== Arhgap32, Rho GTPase-activating protein 32, Mus musculus ==

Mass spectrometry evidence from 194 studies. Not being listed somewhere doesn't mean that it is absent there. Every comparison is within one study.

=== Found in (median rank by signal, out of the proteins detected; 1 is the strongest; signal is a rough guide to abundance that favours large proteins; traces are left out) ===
tendon — #310 of 2300 (1 study)
prefrontal cortex — #830 of 5600 (4 studies, 690 to 1600)
thalamus — #1200 of 8800 (1 study)
primary neurons — #1700 of 9200 (1 study)
CGR8 cells — #1500 of 6000 (1 study)
cortex — #1200 of 4200 (3 studies, 1000 to 1700)
glomeruli — #2100 of 9700 (1 study)
cerebral cortex — #1500 of 4800 (14 studies, middle half 960 to 1900)
brain — #1600 of 5500 (38 studies, middle half 1300 to 2400)
frontal cortex — #1700 of 5400 (2 studies, 1400 to 1900)
striatum — #1700 of 5700 (7 studies, 730 to 3300)
cortical neurons (Mus musculus with West Nile virus) — #1600 of 4800 (1 study)
cortical neurons — #1900 of 5500 (6 studies, 1600 to 3800)
intestinal crypts — #1700 of 4100 (1 study)
dentate gyrus — #1700 of 3800 (2 studies, 1500 to 1900)
medial prefrontal cortex — #1300 of 2400 (1 study)
hippocampus — #1900 of 4800 (33 studies, middle half 1500 to 2400)
colon epithelial cells — #2500 of 7300 (2 studies, 2300 to 2700)
retina — #2100 of 5300 (6 studies, 1500 to 4100)
nucleus accumbens — #2200 of 5400 (1 study)
olfactory bulb — #2200 of 5200 (2 studies, 2000 to 2400)
corpus callosum — #2200 of 5100 (2 studies, 1300 to 3100)
forebrain excitatory neurons — #2200 of 4700 (1 study)
midbrain — #2400 of 5100 (1 study)
cultured hippocampal neurons — #2200 of 4400 (1 study)
glomerulus — #2900 of 7200 (2 studies, 2600 to 3100)
cerebellum — #2700 of 6000 (7 studies, 1600 to 3900)
mixed forebrain culture — #2100 of 3300 (1 study)
pancreas — #3400 of 7900 (1 study)
pluripotent stem cells — #3200 of 7000 (1 study)
femur — #3100 of 6200 (1 study)
hypothalamus — #3100 of 6300 (5 studies, 2500 to 4000)
hippocampal neurons — #3300 of 7300 (2 studies, 3000 to 3700)
cortico-hippocampal neurons — #2400 of 3800 (1 study)
forebrain — #2700 of 4700 (2 studies, 690 to 4700)
neural retina — #3100 of 6200 (2 studies, 2000 to 4200)
embryonic stem cells — #3200 of 6000 (12 studies, middle half 2100 to 3400)
kidney — #3500 of 5800 (4 studies, 2000 to 4000)
dorsal root ganglion — #4300 of 8800 (2 studies, 3300 to 5400)
intestine — #3100 of 4500 (1 study)
bone marrow — #3800 of 6200 (1 study)
colon epithelium (Mus musculus with Citrobacter rodentium) — #3900 of 6300 (1 study)
spermatogonia — #4200 of 7300 (1 study)
paw skin — #4100 of 6900 (2 studies, 3700 to 4500)
kidney tubules — #4300 of 6600 (1 study)
testis — #4900 of 8400 (3 studies, 2800 to 5200)
MIN6 cells — #4900 of 8300 (1 study)
spermatocytes — #4500 of 7000 (1 study)
stomach — #4900 of 7400 (2 studies, 4600 to 5300)
kidney glomerulus — #5800 of 8800 (1 study)

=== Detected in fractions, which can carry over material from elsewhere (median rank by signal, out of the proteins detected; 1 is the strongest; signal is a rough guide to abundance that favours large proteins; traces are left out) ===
cerebral cortex, synaptoneurosomes — #500 of 8600 (1 study)
brain, membranes — #500 of 4300 (2 studies, 460 to 540)
brain, synaptoneurosomes — #620 of 4300 (1 study)
frontal cortex, synaptosomes — #570 of 2800 (1 study)
cerebral cortex, synaptic fraction — #450 of 1700 (1 study)
inferior colliculus, synaptosome-enriched P2 fraction — #780 of 4700 (1 study)
prefrontal cortex, synaptic membranes — #760 of 3100 (1 study)
hippocampus, synaptosomes — #1000 of 4900 (2 studies, 920 to 1100)
brain, synaptic vesicles — #870 of 3100 (1 study)
cerebral cortex, synaptosomes — #1500 of 6400 (2 studies, 920 to 2100)
cerebral cortex, cytosol — #2000 of 8200 (1 study)

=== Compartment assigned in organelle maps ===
plasma membrane (UniProt gives postsynaptic density and cell projection) — cortical neurons

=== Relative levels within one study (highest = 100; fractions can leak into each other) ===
brain 100, kidney 59, liver 44
cerebral cortex 100, hippocampus 63, cerebellum 40
brain 100, kidney 51, liver 36
brain 100, bone marrow 90, kidney 41, spleen 38, down to gonadal adipose tissue 18
dorsal spinal cord 100, paw skin 42, dorsal root ganglion 32, sciatic nerve 23

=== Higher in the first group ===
GATA-2 -77 enhancer mutant vs wild type — FACS-sorted blood progenitor cells from mice — 2.1× (n=3)
4 weeks vs 1 week of age — brain of C57BL/6J mice — 2.1× (n=9)
wild-type C. rodentium-attached cells (6 dpi) vs uninfected — EpCAM+ colonic epithelial cells sorted from distal colon of C57BL/6 mice — 1.6× (n=3)
CRM12 C. rodentium-attached cells (6 dpi) vs uninfected — EpCAM+ colonic epithelial cells sorted from distal colon of C57BL/6 mice — 1.4× (n=3)
24 h of epiblast-like cell induction vs untreated — mouse embryonic stem cells (E14TG2a) differentiated towards epiblast-like cells — 2.8× (n=4)
2iL to serum/LIF for 1 day vs 2iL — mouse E14Tg2a embryonic stem cells — 3× (n=3)
mTOR inhibitor (48 h) vs untreated — mouse E14 embryonic stem cells — 1.7× (n=3)
48 h vs 0 h — mouse embryonic stem cell-derived gastruloids — 1.7× (n=3)
wild-type Citrobacter rodentium infection vs uninfected — intestinal epithelial cells isolated from the colon of mice — 1.4× (n=2)
E15.5 vs E14 — neocortex lysate of CD-1 mice — 1.8× (n=3)
round spermatids vs late diplotene spermatocytes — sorted male germ cells from mouse testis — 1.6× (n=3)
4 weeks vs 1 week of age — spleen of C57BL/6J mice — 2.2× (n=10)

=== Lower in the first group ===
XO vs XX wild type — female 1.8 XX mouse embryonic stem cells — 1.6× (n=6)
72 h vs 0 h — mouse embryonic stem cell-derived gastruloids — 2.4× (n=3)
120 h vs 0 h — mouse embryonic stem cell-derived gastruloids — 2.4× (n=3)
zygotene vs leptotene spermatocytes — sorted male germ cells from mouse testis — 2.1× (n=3)

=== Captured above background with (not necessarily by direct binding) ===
astrocyte TurboID pull-down vs tdTomato control pull-down, both PBS-injected — streptavidin pull-downs of biotinylated proteins from cortex of adult mice with astrocyte-specific AAV expression — 2.4× (n=3)
anti-gephyrin antibody 3B11 pull-down vs control IgG pull-down — pull-downs with anti-gephyrin or control binders from cortex and hippocampus lysates of adult C57BL/6J mice vs pull-downs with control IgG from cortex and hippocampus lysates of adult C57BL/6J mice — quantified only in 3B11 antibody (n=3, technical repeats)
anti-gephyrin DARPin-hFc 27F3 pull-down vs control DARPin E3_5-hFc pull-down — pull-downs with anti-gephyrin or control binders from cortex and hippocampus lysates of adult C57BL/6J mice — quantified only in DARPin 27F3 (n=3, technical repeats)
anti-gephyrin DARPin-hFc 27G2 pull-down vs control DARPin E3_5-hFc pull-down — pull-downs with anti-gephyrin or control binders from cortex and hippocampus lysates of adult C57BL/6J mice — quantified only in DARPin 27G2 (n=3, technical repeats)
PSD95 turboID vs no turboID — streptavidin pull-downs of biotinylated proteins from mouse cortical neurons — 3.9× (n=2)
Myc-BirA*-TRIM9 deltaRING pull-down vs Myc-BirA* alone — streptavidin pull-downs of biotinylated proteins from cultured mouse embryonic cortical neurons — 2.2× (n=2)
BirA*-Roquin-1 pull-down vs BirA* alone — streptavidin pull-downs of BirA*-fusion proximity labeling in mouse embryonic fibroblasts (MEFs) — 24× (n=4)
BirA*-LPP proximity labelling vs BirA* alone — streptavidin pull-downs of biotinylated proteins from mouse im-PSC-C2 pancreatic fibroblasts — quantified only in LPP bait (n=3)
BirA*-ponsin proximity labelling vs BirA* alone — streptavidin pull-downs of biotinylated proteins from mouse im-PSC-C2 pancreatic fibroblasts — quantified only in Ponsin bait (n=3)
BirA*-TRIP6 proximity labelling vs BirA* alone — streptavidin pull-downs of biotinylated proteins from mouse im-PSC-C2 pancreatic fibroblasts — quantified only in TRIP6 bait (n=3)
BirA*-p130Cas proximity labelling vs BirA* alone — streptavidin pull-downs of biotinylated proteins from mouse im-PSC-C2 pancreatic fibroblasts — quantified only in p130Cas bait (n=3)
PSD-targeted TurboID vs no TurboID — streptavidin pull-downs from somatosensory cortex of Tlx3-Cre mice (layer 5 IT neurons) — 14× (n=2)
PSD-targeted TurboID vs no TurboID — streptavidin pull-downs from somatosensory cortex of Sim1-Cre mice (layer 5 PT neurons) — 9.9× (n=2)

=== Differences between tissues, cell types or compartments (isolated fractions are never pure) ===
isolated brain endothelial cells vs full brain tissue — Mus musculus — 74× lower (n=4)
cerebellum vs hippocampus, males — Mus musculus synaptic membranes — 2.9× lower (n=4)
cerebellum vs frontal cortex — Mus musculus — 2× lower (n=8)
dorsal spinal cord vs dorsal root ganglia — Mus musculus — 3.1× higher (n=6)
hippocampus vs cerebral cortex — Mus musculus — 1.6× lower (n=16)
kidney vs brain — Mus musculus — 1.7× lower (n=2)
kidney vs brain — Mus musculus — 2× lower (n=2)
liver vs brain — Mus musculus — 2.3× lower (n=2)
liver vs brain — Mus musculus — 2.8× lower (n=2)

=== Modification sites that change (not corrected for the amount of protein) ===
S1823 phosphorylation (Q811P8): high KCl (56 mM, 5 min) vs low KCl (5.6 mM, 5 min) — cultured hippocampal neurons from mouse embryos (DIV21) — 1.7× lower (n=4)
S587 phosphorylation (Q811P8): HBSS starvation (1 h) vs fed DMEM, in ULK1-re-expressing cells — ULK1/ULK2 double knockout mouse embryonic fibroblasts — 3.1× lower (n=5)
S587 phosphorylation (UID82128): 1 Gy X-rays vs unirradiated, 4 h after irradiation — mouse IB10 embryonic stem cells — 3.9× lower (n=6)
S706 phosphorylation (Q811P8): TrkC D240A;D242A knock-in vs wild type — cortex of 4-6 week-old mice — 1.7× lower (n=4)
S709 phosphorylation (Q811P8): HBSS starvation (1 h) vs fed DMEM, in ULK1-re-expressing cells — ULK1/ULK2 double knockout mouse embryonic fibroblasts — 3.5× lower (n=5)
S732 phosphorylation (Q811P8): HBSS starvation (1 h) vs fed DMEM, in ULK1-re-expressing cells — ULK1/ULK2 double knockout mouse embryonic fibroblasts — 4.1× lower (n=5)
S830 phosphorylation (Q811P8): high KCl (56 mM, 5 min) vs low KCl (5.6 mM, 5 min) — cultured hippocampal neurons from mouse embryos (DIV21) — 3.8× lower (n=4)
S856 phosphorylation (Q811P8): 32 °C vs 37 °C, both in 350 mOsm/l medium — quiescent primary lung fibroblasts from mice, grown to confluence in culture — 1.3× higher (n=2)
S863+S871 phosphorylation (Q811P8): TrkC D240A;D242A knock-in vs wild type — cortex of 4-6 week-old mice — 1.4× higher (n=4)
S863+S871 phosphorylation (Q811P8): TrkC D240A;D242A knock-in vs wild type — hippocampus of 4-week-old mice — 1.5× higher (n=4)
S878+S882 phosphorylation (Q811P8): TrkC D240A;D242A knock-in vs wild type — cortex of 4-6 week-old mice — 1.6× higher (n=4)
S892 phosphorylation (Q811P8): high KCl (56 mM, 5 min) vs low KCl (5.6 mM, 5 min) — cultured hippocampal neurons from mouse embryos (DIV21) — 2.6× lower (n=4)
S892 phosphorylation (Q811P8): TrkC D240A;D242A knock-in vs wild type — hippocampus of 4-week-old mice — 1.5× higher (n=4)
S892 phosphorylation (Q811P8): day 3 vs day 1 after plating, Erk1 R84S — mouse NIH3T3 cell clones stably expressing human Erk1 — 2.1× lower (n=3)
S935 phosphorylation (Q811P8): high KCl (56 mM, 5 min) vs low KCl (5.6 mM, 5 min) — cultured hippocampal neurons from mouse embryos (DIV21) — 1.9× lower (n=4)
S952 phosphorylation (Q811P8): 32 °C vs 37 °C, both in 350 mOsm/l medium — quiescent primary lung fibroblasts from mice, grown to confluence in culture — 1.5× higher (n=2)
S98 phosphorylation (Q811P8): TrkC D240A;D242A knock-in vs wild type — cortex of 4-6 week-old mice — 1.5× higher (n=4)
T1094 phosphorylation (Q811P8): high KCl (56 mM, 5 min) vs low KCl (5.6 mM, 5 min) — cultured hippocampal neurons from mouse embryos (DIV21) — 1.4× lower (n=4)